**RERE (Uncharacterized protein), Gallus gallus**

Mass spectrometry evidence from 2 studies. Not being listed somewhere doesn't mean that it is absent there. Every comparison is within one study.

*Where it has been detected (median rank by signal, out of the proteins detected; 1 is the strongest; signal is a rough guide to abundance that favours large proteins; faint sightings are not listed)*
  chondrogenic micromass culture; rank 3700 of 5900 (1 study)

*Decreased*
  day 6 vs day 1 of chondrogenic culture, in chondrogenic micromass cultures from chicken embryonic limb bud chondroprogenitor cells: 2.8x (n=3)

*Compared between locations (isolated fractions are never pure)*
  migrasomes (collagen) vs cell body, in Gallus gallus embryo cells: 2.8x lower (n=3)
  migrasomes (trypsin) vs cell body, in Gallus gallus embryo cells: 3.1x lower (n=2)